Title: Sus scrofa CAPN5 (Calpain 5)

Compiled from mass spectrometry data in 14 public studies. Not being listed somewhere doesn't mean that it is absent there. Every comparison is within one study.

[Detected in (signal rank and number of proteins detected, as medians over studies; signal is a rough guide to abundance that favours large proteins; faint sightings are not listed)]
- proximal colon: rank 540 of 3500 (1 study)
- cecum: rank 770 of 3500 (1 study)
- pancreatic ductal organoids: rank 1300 of 8300 (1 study)
- blood plasma: rank 510 of 1000 (1 study)
- stomach pylorus: rank 1100 of 3000 (1 study)
- distal colon: rank 1300 of 3200 (1 study)
- anterior pituitary cells: rank 2000 of 6400 (1 study)
- duodenum: rank 1500 of 3500 (1 study)
- ileum: rank 1400 of 3300 (1 study)
- stomach fundus: rank 1200 of 2400 (1 study)
- lung: rank 2500 of 6100 (1 study)
- lung: rank 2400 of 4600 (1 study)
- caudate nucleus: rank 2500 of 5100 (1 study)
- cerebral cortex: rank 2400 of 4600 (1 study)
- longissimus dorsi muscle: rank 2700 of 5100 (1 study)
- pancreas: rank 4600 of 6900 (1 study)

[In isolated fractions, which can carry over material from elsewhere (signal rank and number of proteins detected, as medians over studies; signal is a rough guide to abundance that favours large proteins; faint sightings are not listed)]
- seminal plasma, extracellular vesicles: rank 200 of 1500 (4 studies, 130 to 380)
- gastric parietal cells, stimulation-associated vesicles: rank 420 of 2400 (1 study)
- gastric parietal cells, tubulovesicles: rank 570 of 2400 (1 study)

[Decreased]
- 6 months vs 0 months old, large-body Lijiang pigs [longissimus dorsi muscle of large-body Lijiang pigs]: 1.8-fold (n=3)